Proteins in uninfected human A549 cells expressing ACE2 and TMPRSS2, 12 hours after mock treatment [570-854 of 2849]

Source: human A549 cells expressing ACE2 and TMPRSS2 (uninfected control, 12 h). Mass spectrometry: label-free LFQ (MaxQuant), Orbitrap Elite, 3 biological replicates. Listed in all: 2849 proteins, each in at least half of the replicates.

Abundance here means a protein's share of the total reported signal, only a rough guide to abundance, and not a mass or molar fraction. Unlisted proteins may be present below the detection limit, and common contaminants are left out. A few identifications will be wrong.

rank	gene	accession	name	abundance (%)
570	TOMM40	O96008	Mitochondrial import receptor subunit TOM40 homolog	0.026
571	DDX6	P26196	Probable ATP-dependent RNA helicase DDX6	0.026
572	DPP3	Q9NY33	Dipeptidyl peptidase 3	0.026
573	DCTN1	Q14203	Dynactin subunit 1	0.026
574	PPP2CA/PPP2CB	P67775	Serine/threonine-protein phosphatase 2A catalytic subunit alpha isoform	0.025
575	TNS3	Q68CZ2	Tensin-3	0.025
576	NSFL1C	Q9UNZ2	NSFL1 cofactor p47	0.025
577	ACO1	P21399	Cytoplasmic aconitate hydratase	0.025
578	MCM6	Q14566	DNA replication licensing factor MCM6	0.025
579	EIF2S2	P20042	Eukaryotic translation initiation factor 2 subunit 2	0.025
580	HMGA1	P17096	High mobility group protein HMG-I/HMG-Y	0.025
581	RPS24	P62847	Small ribosomal subunit protein eS24	0.025
582	IPO4	Q8TEX9	Importin-4	0.025
583	PHPT1	Q9NRX4	14 kDa phosphohistidine phosphatase	0.025
584	PSMD4	P55036	26S proteasome non-ATPase regulatory subunit 4	0.025
585	PDXK	O00764	Pyridoxal kinase	0.025
586	PSMA3	P25788	Proteasome subunit alpha type-3	0.025
587	UBE2L3	P68036	Ubiquitin-conjugating enzyme E2 L3	0.025
588	YWHAG	P61981	14-3-3 protein gamma	0.025
589	HUWE1	Q7Z6Z7	E3 ubiquitin-protein ligase HUWE1	0.025
590	CORO1C	Q9ULV4	Coronin-1C	0.025
591	CTSB	P07858	Cathepsin B	0.025
592	SERPINB6	P35237	Serpin B6	0.025
593	NLN	Q9BYT8	Neurolysin, mitochondrial	0.025
594	GCLM	P48507	Glutamate--cysteine ligase regulatory subunit	0.025
595	GRHPR	Q9UBQ7	Glyoxylate reductase/hydroxypyruvate reductase	0.025
596	RANBP1	P43487	Ran-specific GTPase-activating protein	0.025
597	HARS1	P12081	Histidine--tRNA ligase, cytoplasmic	0.024
598	KPNA4	O00629	Importin subunit alpha-3	0.024
599	POR	P16435	NADPH--cytochrome P450 reductase	0.024
600	MYO1B	O43795	Unconventional myosin-Ib	0.024
601	TPR	P12270	Nucleoprotein TPR	0.024
602	ABCE1	P61221	ATP-binding cassette sub-family E member 1	0.024
603	HACD3	Q9P035	Very-long-chain (3R)-3-hydroxyacyl-CoA dehydratase 3	0.024
604	FABP5	Q01469	Fatty acid-binding protein 5	0.024
605	YARS1	P54577	Tyrosine--tRNA ligase, cytoplasmic	0.024
606	IDH3A	P50213	Isocitrate dehydrogenase [NAD] subunit alpha, mitochondrial	0.024
607	RPS6	P62753	Small ribosomal subunit protein eS6	0.024
608	SSB	P05455	Lupus La protein	0.024
609	HMOX1	P09601	Heme oxygenase 1	0.024
610	AKAP12	Q02952	A-kinase anchor protein 12	0.024
611	USP14	P54578	Ubiquitin carboxyl-terminal hydrolase 14	0.024
612	CNDP2	Q96KP4	Cytosolic non-specific dipeptidase	0.024
613	EIF5B	O60841	Eukaryotic translation initiation factor 5B	0.024
614	TMOD3	Q9NYL9	Tropomodulin-3	0.023
615	HADHB	P55084	Trifunctional enzyme subunit beta, mitochondrial	0.023
616	TUBA1C	Q9BQE3	Tubulin alpha-1C chain	0.023
617	HDLBP	Q00341	Vigilin	0.023
618	ECHS1	P30084	Enoyl-CoA hydratase, mitochondrial	0.023
619	PLOD2	O00469	Procollagen-lysine,2-oxoglutarate 5-dioxygenase 2	0.023
620	RPL18A	Q02543	Large ribosomal subunit protein eL20	0.023
621	STOML2	Q9UJZ1	Stomatin-like protein 2, mitochondrial	0.023
622	NSUN2	Q08J23	RNA cytosine C(5)-methyltransferase NSUN2	0.023
623	RSL1D1	O76021	Ribosomal L1 domain-containing protein 1	0.023
624	PSMD3	O43242	26S proteasome non-ATPase regulatory subunit 3	0.023
625	PSMA4	P25789	Proteasome subunit alpha type-4	0.023
626	IDE	P14735	Insulin-degrading enzyme	0.023
627	DLST	P36957	Dihydrolipoyllysine-residue succinyltransferase component of 2-oxoglutarate dehydrogenase complex, mitochondrial	0.022
628	ATP2B1	P20020	Plasma membrane calcium-transporting ATPase 1	0.022
629	COPB2	P35606	Coatomer subunit beta'	0.022
630	CTTN	Q14247	Src substrate cortactin	0.022
631	DNM1L	O00429	Dynamin-1-like protein	0.022
632	LARP1	Q6PKG0	La-related protein 1	0.022
633	VPS26A	O75436	Vacuolar protein sorting-associated protein 26A	0.022
634	PSMB4	P28070	Proteasome subunit beta type-4	0.022
635	SRM	P19623	Spermidine synthase	0.022
636	GLO1	Q04760	Lactoylglutathione lyase	0.022
637	ALDH2	P05091	Aldehyde dehydrogenase, mitochondrial	0.022
638	ECPAS	Q5VYK3	Proteasome adapter and scaffold protein ECM29	0.022
639	INF2	Q27J81	Inverted formin-2	0.022
640	RAB14	P61106	Ras-related protein Rab-14	0.022
641	BASP1	P80723	Brain acid soluble protein 1	0.022
642	HNRNPA0	Q13151	Heterogeneous nuclear ribonucleoprotein A0	0.021
643	TJP1	Q07157	Tight junction protein 1	0.021
644	EIF3G	O75821	Eukaryotic translation initiation factor 3 subunit G	0.021
645	SLC25A11	Q02978	Mitochondrial 2-oxoglutarate/malate carrier protein	0.021
646	CTNND1	O60716	Catenin delta-1	0.021
647	RAC1/RAC3	P63000	Ras-related C3 botulinum toxin substrate 1	0.021
648	SLIRP	Q9GZT3	SRA stem-loop-interacting RNA-binding protein, mitochondrial	0.021
649	PSME2	Q9UL46	Proteasome activator complex subunit 2	0.021
650	UMPS	P11172	Uridine 5'-monophosphate synthase	0.021
651	ACAT1	P24752	Acetyl-CoA acetyltransferase, mitochondrial	0.021
652	RPL8	P62917	Large ribosomal subunit protein uL2	0.021
653	CYB5R3	P00387	NADH-cytochrome b5 reductase 3	0.021
654	ERO1A	Q96HE7	ERO1-like protein alpha	0.021
655	NOP58	Q9Y2X3	Nucleolar protein 58	0.021
656	SEPTIN7	Q16181	Septin-7	0.021
657	FARSB	Q9NSD9	Phenylalanine--tRNA ligase beta subunit	0.021
658	YKT6	O15498	Synaptobrevin homolog YKT6	0.02
659	TUBB2A	Q13885	Tubulin beta-2A chain	0.02
660	DLD	P09622	Dihydrolipoyl dehydrogenase, mitochondrial	0.02
661	NIBAN2	Q96TA1	Protein Niban 2	0.02
662	SLC1A5	Q15758	Neutral amino acid transporter B(0)	0.02
663	RAE1	P78406	mRNA export factor RAE1	0.02
664	SLC25A13	Q9UJS0	Electrogenic aspartate/glutamate antiporter SLC25A13, mitochondrial	0.02
665	BCAP31	P51572	B-cell receptor-associated protein 31	0.02
666	PSMA1	P25786	Proteasome subunit alpha type-1	0.02
667	EIF4H	Q15056	Eukaryotic translation initiation factor 4H	0.02
668	SNRPE	P62304	Small nuclear ribonucleoprotein E	0.02
669	COX4I1	P13073	Cytochrome c oxidase subunit 4 isoform 1, mitochondrial	0.02
670	CYC1	P08574	Cytochrome c1, heme protein, mitochondrial	0.02
671	MKI67	P46013	Proliferation marker protein Ki-67	0.02
672	PCMT1	P22061	Protein-L-isoaspartate(D-aspartate) O-methyltransferase	0.02
673	NUDC	Q9Y266	Nuclear migration protein nudC	0.02
674	NMT1	P30419	Glycylpeptide N-tetradecanoyltransferase 1	0.02
675	ACTR1A	P61163	Alpha-centractin	0.02
676	NDUFS1	P28331	NADH-ubiquinone oxidoreductase 75 kDa subunit, mitochondrial	0.02
677	ACAT2	Q9BWD1	Acetyl-CoA acetyltransferase, cytosolic	0.02
678	CAPRIN1	Q14444	Caprin-1	0.02
679	RANGAP1	P46060	Ran GTPase-activating protein 1	0.02
680	EIF3I	Q13347	Eukaryotic translation initiation factor 3 subunit I	0.019
681	SARS1	P49591	Serine--tRNA ligase, cytoplasmic	0.019
682	JPT1	Q9UK76	Jupiter microtubule associated homolog 1	0.019
683	TRIM25	Q14258	E3 ubiquitin/ISG15 ligase TRIM25	0.019
684	RPL26L1/RPL26	Q9UNX3	Ribosomal protein uL24-like	0.019
685	EPB41L1	Q9H4G0	Band 4.1-like protein 1	0.019
686	PIR	O00625	Pirin	0.019
687	SMC2	O95347	Structural maintenance of chromosomes protein 2	0.019
688	DCTN2	Q13561	Dynactin subunit 2	0.019
689	CRYZ	Q08257	Quinone oxidoreductase	0.019
690	GLOD4	Q9HC38	Glyoxalase domain-containing protein 4	0.019
691	HNRNPH3	P31942	Heterogeneous nuclear ribonucleoprotein H3	0.019
692	ALDH3A2	P51648	Aldehyde dehydrogenase family 3 member A2	0.019
693	ARL8B	Q9NVJ2	ADP-ribosylation factor-like protein 8B	0.019
694	HMGB3	O15347	High mobility group protein B3	0.019
695	NUDT5	Q9UKK9	ADP-sugar pyrophosphatase	0.019
696	CPT1A	P50416	Carnitine O-palmitoyltransferase 1, liver isoform	0.019
697	ME1	P48163	NADP-dependent malic enzyme	0.019
698	GARS1	P41250	Glycine--tRNA ligase	0.019
699	BLVRA	P53004	Biliverdin reductase A	0.018
700	SFXN1	Q9H9B4	Sideroflexin-1	0.018
701	MCTS1/MCTS2	Q9ULC4	Malignant T-cell-amplified sequence 1	0.018
702	CEACAM6	P40199	Cell adhesion molecule CEACAM6	0.018
703	PSMD5	Q16401	26S proteasome non-ATPase regulatory subunit 5	0.018
704	PDHB	P11177	Pyruvate dehydrogenase E1 component subunit beta, mitochondrial	0.018
705	SF3A1	Q15459	Splicing factor 3A subunit 1	0.018
706	STAT3	P40763	Signal transducer and activator of transcription 3	0.018
707	RBM14	Q96PK6	RNA-binding protein 14	0.018
708	ERP29	P30040	Endoplasmic reticulum resident protein 29	0.018
709	FARSA	Q9Y285	Phenylalanine--tRNA ligase alpha subunit	0.018
710	MGST3	O14880	Glutathione S-transferase 3, mitochondrial	0.018
711	LONP1	P36776	Lon protease homolog, mitochondrial	0.018
712	RPL28	P46779	Large ribosomal subunit protein eL28	0.018
713	BAG3	O95817	BAG family molecular chaperone regulator 3	0.018
714	HK1	P19367	Hexokinase-1	0.018
715	ADAR	P55265	Double-stranded RNA-specific adenosine deaminase	0.018
716	CAPZA2	P47755	F-actin-capping protein subunit alpha-2	0.018
717	HSD17B12	Q53GQ0	Very-long-chain 3-oxoacyl-CoA reductase	0.018
718	BCCIP	Q9P287	BRCA2 and CDKN1A-interacting protein	0.018
719	ADSL	P30566	Adenylosuccinate lyase	0.018
720	STOM	P27105	Stomatin	0.018
721	SNRPD2	P62316	Small nuclear ribonucleoprotein Sm D2	0.018
722	ACAA2	P42765	3-ketoacyl-CoA thiolase, mitochondrial	0.017
723	SERPINB1	P30740	Leukocyte elastase inhibitor	0.017
724	NCAPD2	Q15021	Condensin complex subunit 1	0.017
725	MTREX	P42285	Exosome RNA helicase MTR4	0.017
726	AK2	P54819	Adenylate kinase 2, mitochondrial	0.017
727	ALDH7A1	P49419	Alpha-aminoadipic semialdehyde dehydrogenase	0.017
728	TFG	Q92734	Protein TFG	0.017
729	TP53I3	Q53FA7	Quinone oxidoreductase PIG3	0.017
730	ADH5	P11766	Alcohol dehydrogenase class-3	0.017
731	ACOT7	O00154	Cytosolic acyl coenzyme A thioester hydrolase	0.017
732	WARS1	P23381	Tryptophan--tRNA ligase, cytoplasmic	0.017
733	UBE2V1	Q13404	Ubiquitin-conjugating enzyme E2 variant 1	0.017
734	NDUFA8	P51970	NADH dehydrogenase [ubiquinone] 1 alpha subcomplex subunit 8	0.017
735	STRBP	Q96SI9	Spermatid perinuclear RNA-binding protein	0.017
736	TMED10	P49755	Transmembrane emp24 domain-containing protein 10	0.017
737	SUGP2	Q8IX01	SURP and G-patch domain-containing protein 2	0.017
738	YWHAH	Q04917	14-3-3 protein eta	0.017
739	ALDH1B1	P30837	Aldehyde dehydrogenase X, mitochondrial	0.017
740	SULT1A4/SULT1A3	P0DMN0	Sulfotransferase 1A4	0.017
741	SPR	P35270	Sepiapterin reductase	0.017
742	UBAP2L	Q14157	Ubiquitin-associated protein 2-like	0.017
743	FDFT1	P37268	Squalene synthase	0.017
744	ARCN1	P48444	Coatomer subunit delta	0.017
745	NAA15	Q9BXJ9	N-alpha-acetyltransferase 15, NatA auxiliary subunit	0.017
746	ABCC1	P33527	Multidrug resistance-associated protein 1	0.017
747	RAP1B/RAP1BL/RAP1A	P61224	Ras-related protein Rap-1b	0.017
748	SF1	Q15637	Splicing factor 1	0.016
749	EIF5	P55010	Eukaryotic translation initiation factor 5	0.016
750	TMED9	Q9BVK6	Transmembrane emp24 domain-containing protein 9	0.016
751	PAFAH1B2	P68402	Platelet-activating factor acetylhydrolase IB subunit alpha2	0.016
752	CFL2	Q9Y281	Cofilin-2	0.016
753	ANXA7	P20073	Annexin A7	0.016
754	GFPT1	Q06210	Glutamine--fructose-6-phosphate aminotransferase [isomerizing] 1	0.016
755	BRIX1	Q8TDN6	Ribosome biogenesis protein BRX1 homolog	0.016
756	PSMD14	O00487	26S proteasome non-ATPase regulatory subunit 14	0.016
757	PAFAH1B3	Q15102	Platelet-activating factor acetylhydrolase IB subunit alpha1	0.016
758	TOMM70	O94826	Mitochondrial import receptor subunit TOM70	0.016
759	IPO9	Q96P70	Importin-9	0.016
760	ACTL6A	O96019	Actin-like protein 6A	0.016
761	SRSF6	Q13247	Serine/arginine-rich splicing factor 6	0.016
762	TNKS1BP1	Q9C0C2	182 kDa tankyrase-1-binding protein	0.016
763	GNB2	P62879	Guanine nucleotide-binding protein G(I)/G(S)/G(T) subunit beta-2	0.016
764	YBX3	P16989	Y-box-binding protein 3	0.016
765	EIF3D	O15371	Eukaryotic translation initiation factor 3 subunit D	0.016
766	METAP2	P50579	Methionine aminopeptidase 2	0.016
767	SSBP1	Q04837	Single-stranded DNA-binding protein, mitochondrial	0.016
768	NCEH1	Q6PIU2	Neutral cholesterol ester hydrolase 1	0.016
769	SNRPB/SNRPN	P14678	Small nuclear ribonucleoprotein-associated proteins B and B'	0.016
770	DIAPH1	O60610	Protein diaphanous homolog 1	0.016
771	ASNS	P08243	Asparagine synthetase [glutamine-hydrolyzing]	0.016
772	UPF1	Q92900	Regulator of nonsense transcripts 1	0.015
773	PAFAH1B1	P43034	Platelet-activating factor acetylhydrolase IB subunit beta	0.015
774	PSMB7	Q99436	Proteasome subunit beta type-7	0.015
775	HPGD	P15428	15-hydroxyprostaglandin dehydrogenase [NAD(+)]	0.015
776	TPM2	Q5TCU3	Tropomyosin beta chain	0.015
777	MYO1E	Q12965	Unconventional myosin-Ie	0.015
778	TXNL1	O43396	Thioredoxin-like protein 1	0.015
779	DSG2	Q14126	Desmoglein-2	0.015
780	RPL36	Q9Y3U8	Large ribosomal subunit protein eL36	0.015
781	CAT	P04040	Catalase	0.015
782	PITRM1	Q5JRX3	Presequence protease, mitochondrial	0.015
783	GFM1	Q96RP9	Elongation factor G, mitochondrial	0.015
784	EIF2A	Q9BY44	Eukaryotic translation initiation factor 2A	0.015
785	EIF3K	Q9UBQ5	Eukaryotic translation initiation factor 3 subunit K	0.015
786	SLC7A5	Q01650	Large neutral amino acids transporter small subunit 1	0.015
787	EPHA2	P29317	Ephrin type-A receptor 2	0.015
788	CDV3	Q9UKY7	Protein CDV3 homolog	0.015
789	HSPBP1	Q9NZL4	Hsp70-binding protein 1	0.015
790	RCC1	P18754	Regulator of chromosome condensation	0.015
791	NAA25	Q14CX7	N-alpha-acetyltransferase 25, NatB auxiliary subunit	0.015
792	PSMB5	P28074	Proteasome subunit beta type-5	0.015
793	PFN2	C9J0J7	Profilin	0.015
794	DDX27	Q96GQ7	Probable ATP-dependent RNA helicase DDX27	0.015
795	MYG1	Q9HB07	MYG1 exonuclease	0.015
796	RALY	Q9UKM9	RNA-binding protein Raly	0.015
797	CARS1	P49589	Cysteine--tRNA ligase, cytoplasmic	0.015
798	LAMP2	P13473	Lysosome-associated membrane glycoprotein 2	0.015
799	DDX42	Q86XP3	ATP-dependent RNA helicase DDX42	0.015
800	CYFIP1	Q7L576	Cytoplasmic FMR1-interacting protein 1	0.015
801	MRPL38	Q96DV4	Large ribosomal subunit protein mL38	0.015
802	HYOU1	Q9Y4L1	Hypoxia up-regulated protein 1	0.015
803	ACO2	Q99798	Aconitate hydratase, mitochondrial	0.015
804	GNAS	Q5JWF2	Guanine nucleotide-binding protein G(s) subunit alpha isoforms XLas	0.015
805	TSN	Q15631	Translin	0.015
806	NAXE	Q8NCW5	NAD(P)H-hydrate epimerase	0.015
807	NUDT21	O43809	Cleavage and polyadenylation specificity factor subunit 5	0.015
808	PYGL	P06737	Glycogen phosphorylase, liver form	0.015
809	PDCD5	O14737	Programmed cell death protein 5	0.014
810	MAGOHB	Q96A72	Protein mago nashi homolog 2	0.014
811	SDCBP	O00560	Syntenin-1	0.014
812	BZW1	Q7L1Q6	eIF5-mimic protein 2	0.014
813	DNM1	Q05193	Dynamin-1	0.014
814	GSPT1	P15170	Eukaryotic peptide chain release factor GTP-binding subunit ERF3A	0.014
815	EEF1E1	O43324	Eukaryotic translation elongation factor 1 epsilon-1	0.014
816	ARHGAP1	Q07960	Rho GTPase-activating protein 1	0.014
817	CDC37	Q16543	Hsp90 co-chaperone Cdc37	0.014
818	ACP1	P24666	Low molecular weight phosphotyrosine protein phosphatase	0.014
819	UBE2I	P63279	SUMO-conjugating enzyme UBC9	0.014
820	USP7	Q93009	Ubiquitin carboxyl-terminal hydrolase 7	0.014
821	FAU	P62861	Ubiquitin-like FUBI-ribosomal protein eS30 fusion protein	0.014
822	GET3	O43681	ATPase GET3	0.014
823	AGPS	O00116	Alkyldihydroxyacetonephosphate synthase, peroxisomal	0.014
824	ITPA	Q9BY32	Inosine triphosphate pyrophosphatase	0.014
825	NUTF2	P61970	Nuclear transport factor 2	0.014
826	PRMT5	O14744	Protein arginine N-methyltransferase 5	0.014
827	PPA2	Q9H2U2	Inorganic pyrophosphatase 2, mitochondrial	0.014
828	NAPA	P54920	Alpha-soluble NSF attachment protein	0.014
829	TWF2	Q6IBS0	Twinfilin-2	0.014
830	DUT	P33316	Deoxyuridine 5'-triphosphate nucleotidohydrolase, mitochondrial	0.014
831	ARL1	P40616	ADP-ribosylation factor-like protein 1	0.014
832	CNOT1	A5YKK6	CCR4-NOT transcription complex subunit 1	0.014
833	LMNB2	Q03252	Lamin-B2	0.014
834	ATP5MF	P56134	ATP synthase F(0) complex subunit f, mitochondrial	0.014
835	LRRC47	Q8N1G4	Leucine-rich repeat-containing protein 47	0.014
836	SNX1	Q13596	Sorting nexin-1	0.014
837	FXR1	P51114	RNA-binding protein FXR1	0.014
838	MYH10	P35580	Myosin-10	0.014
839	TBRG4	Q969Z0	FAST kinase domain-containing protein 4	0.014
840	FAM120A	Q9NZB2	Constitutive coactivator of PPAR-gamma-like protein 1	0.014
841	GNL3	Q9BVP2	Guanine nucleotide-binding protein-like 3	0.014
842	SRSF2	Q01130	Serine/arginine-rich splicing factor 2	0.014
843	ADK	P55263	Adenosine kinase	0.014
844	NAT10	Q9H0A0	RNA cytidine acetyltransferase	0.014
845	RPL15	P61313	Large ribosomal subunit protein eL15	0.014
846	NUP93	Q8N1F7	Nuclear pore complex protein Nup93	0.014
847	RNF213	Q63HN8	E3 ubiquitin-protein ligase RNF213	0.014
848	PDLIM5	Q96HC4	PDZ and LIM domain protein 5	0.014
849	NDUFS3	O75489	NADH dehydrogenase [ubiquinone] iron-sulfur protein 3, mitochondrial	0.013
850	SLC25A1	P53007	Tricarboxylate transport protein, mitochondrial	0.013
851	A0A1W2PNV4	A0A1W2PNV4	Actin-related protein 2/3 complex subunit 1A	0.013
852	SUCLG2	Q96I99	Succinate--CoA ligase [GDP-forming] subunit beta, mitochondrial	0.013
853	RANBP2	P49792	E3 SUMO-protein ligase RanBP2	0.013
854	SRP9	P49458	Signal recognition particle 9 kDa protein	0.013